== NATD1 Protein NATD1 in Homo sapiens ==

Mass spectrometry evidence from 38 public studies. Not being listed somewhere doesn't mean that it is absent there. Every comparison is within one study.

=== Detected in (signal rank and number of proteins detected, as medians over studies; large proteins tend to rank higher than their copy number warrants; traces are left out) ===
• bone marrow reticulocytes	#690 of 1700 (1 study)
• embryonic stem cells	#3200 of 7200 (1 study)
• pelvis	#3300 of 5400 (1 study)
• HEK293 cells	#4300 of 8200 (3 studies, 2200 to 5800)
• dermal fibroblasts	#4000 of 7100 (2 studies, 3700 to 4300)
• Flp-In T-REx 293 cells	#4500 of 8300 (1 study)
• blastocyst	#4000 of 5800 (1 study)
• mesangial cells	#4600 of 6800 (1 study)
• skin organoid epidermis	#4800 of 7100 (1 study)
• iPSC-derived dopaminergic neurons	#5500 of 8800 (1 study)

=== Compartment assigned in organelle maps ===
• cytosol	HEK293 cells

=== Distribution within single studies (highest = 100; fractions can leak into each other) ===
• BT-549 cells 100, HCC1937 cells 81, SUM185PE cells 77, MDA-MB-231 cells 63, down to MDA-MB-468 cells 48
• NALM-16 cells 100, P12-ICHIKAWA cells 90, Kasumi-9 cells 83, MOLT-14 cells 81, down to PEER cells 22
• SNU-182 cells 100, PH5CH hepatocytes 20, Hep3B cells 10, HLF cells 6, down to HuH-6 cells 3
• SNU-182 cells 100, PH5CH cells 20, Hep3B cells 10, HLF cells 6, down to Huh-6 cells 3
• bone marrow reticulocytes 100

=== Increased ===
• human A375 melanoma cells | riboflavin-deficient vs 1 µM riboflavin medium, 96 h | quantified only in deficient 96 h (n=5)
• adipocytes differentiated in culture from stromal vascular fraction cells of human subcutaneous adipose tissue | rosiglitazone vs solvent control | 1.9x (n=7)
• embryoid bodies differentiated from human HS980 embryonic stem cells vs human HS980 embryonic stem cells | embryoid body differentiation vs undifferentiated stem cells | 1.5x (n=3)
• FACS-sorted erythroid cells from in vitro differentiation of human CD34+ hematopoietic stem and progenitor cells | late basophilic stage vs proerythroblast/early basophilic stage | 1.6x (n=4)
• FACS-sorted erythroid cells from in vitro differentiation of human CD34+ hematopoietic stem and progenitor cells | polychromatophilic stage vs late basophilic stage | 1.6x (n=4)
• FACS-sorted erythroid cells from in vitro differentiation of human CD34+ hematopoietic stem and progenitor cells | orthochromatic stage vs polychromatophilic stage | 1.8x (n=4)
• human HCC827 lung adenocarcinoma cells | gefitinib-resistant HCC827/GR vs parental HCC827 | quantified only in GR resistant (n=3)
• human HEK293T cells | chronic heat stress 39 °C for 4 days vs 37 °C, wild type | 2.1x (n=3)
• human HEK293T cells | chronic heat stress 39 °C for 4 days vs 37 °C, Hsp90α knockout | 1.6x (n=3)
• human hematopoietic stem cells cultured ex vivo | day 11 vs day 7 of culture | 12x (n=4)
• human HT-1080 fibrosarcoma cells | elesclomol with CuCl2 vs vehicle (DMSO) | 1.3x (n=3)
• NP-40-soluble fraction of human IMR90 lung fibroblasts | replicative senescent vs proliferative | 1.6x (n=4)
• proliferative early-passage human IMR90 lung fibroblasts | DMAG-17 (3 days) vs untreated | 2.1x (n=3)
• proliferative early-passage human IMR90 lung fibroblasts | serum starvation (0.01% FBS, 1 day) vs complete medium | 2.2x (n=3)
• H9 human embryonic stem cells differentiating into induced neurons by NGN2 induction | day 2 vs day 0 of neuronal differentiation | 1.5x (n=2)
• H9 human embryonic stem cells differentiating into induced neurons by NGN2 induction | day 4 vs day 0 of neuronal differentiation | 2.5x (n=2)
• H9 human embryonic stem cells differentiating into induced neurons by NGN2 induction | day 6 vs day 0 of neuronal differentiation | 2.5x (n=2)
• H9 human embryonic stem cells differentiating into induced neurons by NGN2 induction | day 8 vs day 0 of neuronal differentiation | 2.5x (n=2); this study has 2 more such comparisons
• human iPSC-derived cells carrying doxycycline-inducible NGN2, cultured feeder-free | day 7 of neuronal induction vs undifferentiated iPSCs | 3.2x (n=3)
• human iPSC-derived cells carrying doxycycline-inducible NGN2, cultured feeder-free | day 14 of neuronal induction vs undifferentiated iPSCs | 2.9x (n=3)
• human KOLF2.1J iPSCs differentiated into neurons in culture | day 3 of neuronal differentiation vs undifferentiated iPSCs | 4x (n=5)
• human KOLF2.1J iPSCs differentiated into neurons in culture | day 7 of neuronal differentiation vs undifferentiated iPSCs | 3.9x (n=5)
• human KOLF2.1J iPSCs differentiated into neurons in culture | day 10 of neuronal differentiation vs undifferentiated iPSCs | 3.3x (n=5)
• human KOLF2.1J iPSCs differentiated into neurons in culture | day 14 of neuronal differentiation vs undifferentiated iPSCs | 2.8x (n=5); this study has 2 more such comparisons
• human Ff-I01 iPSCs differentiated into hepatocyte-like cells in 2D culture | day 4 of differentiation vs day 0 iPSCs | 12x (n=2)
• human Ff-I01 iPSCs differentiated into hepatocyte-like cells in 2D culture | day 7 of differentiation vs day 0 iPSCs | 2.4x (n=3)
• human Ff-I01 iPSCs differentiated into hepatocyte-like cells in 2D culture | day 9 of differentiation vs day 0 iPSCs | 1.7x (n=3)
• human JMSU1 bladder cancer cells | erdafitinib-resistant vs parental | 1.7x (n=3)
• in vitro differentiated human SGBS adipocytes | 10 µM TBBPS vs DMSO (4 days) | 2.2x (n=4)
• in vitro differentiated human SGBS adipocytes | 10 µM TBBPS vs DMSO (8 days) | 1.6x (n=4)
• in vitro differentiated human SGBS adipocytes | 10 µM TCBPS vs DMSO (8 days) | 1.6x (n=4)
• human SH-SY5Y neuroblastoma cells | differentiation for 10 days vs undifferentiated, wild type | 1.7x (n=3)

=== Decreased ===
• human HEK293 cells | BI03058451 (1 µM, 24 h) vs DMSO | 1.7x (n=3)
• human HEK293 cells | cycloheximide (100 µg/ml, 24 h) vs DMSO | 1.6x (n=3)
• human HEK293 cells | CC-885 (1 µM, 24 h) vs DMSO | 1.6x (n=3)
• human HEK293T cells | chronic heat stress 39 °C for 1 day vs 37 °C, Hsp90α knockout | 2.8x (n=3)
• human induced pluripotent stem cells 201B7 vs human dermal fibroblasts HDF1388 in culture | iPSC 201B7 vs parental dermal fibroblasts | 2.8x (n=3)
• human iPSC-derived (KOLF2.1J) neurons differentiated for 21 days | HSV-1 (MOI 0.1, 5 days) vs mock infection | 1.9x (n=3)
• in vitro differentiated human SGBS adipocytes | 10 µM TBBPA vs DMSO (8 days) | 2.1x (n=4)
• human UM-Chor1 chordoma cells expressing Cas9 | TBXT-inhibiting DARPin D4 vs control DARPin E3_5, both with IGFBP3 knockout | 1.5x (n=3)

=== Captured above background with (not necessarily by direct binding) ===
• anti-FLAG pull-downs from human HEK293 cells | 3xFLAG-UBE2H WT pull-down vs mock | quantified only in UBE2H WT (n=3)